**Gallus gallus NP_001265076.2 – beta-galactosidase preproprotein**

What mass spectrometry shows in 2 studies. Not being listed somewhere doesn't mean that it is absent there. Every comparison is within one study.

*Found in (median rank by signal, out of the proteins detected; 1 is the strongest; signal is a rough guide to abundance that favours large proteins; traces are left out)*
egg tooth [#920 of 1400 (1 study)]
upper beak epithelium [#970 of 1500 (1 study)]
DF-1 cells [#1700 of 2800 (1 study)]
DF-1 cells (Gallus gallus with Infectious bursal disease virus) [#1700 of 2900 (1 study)]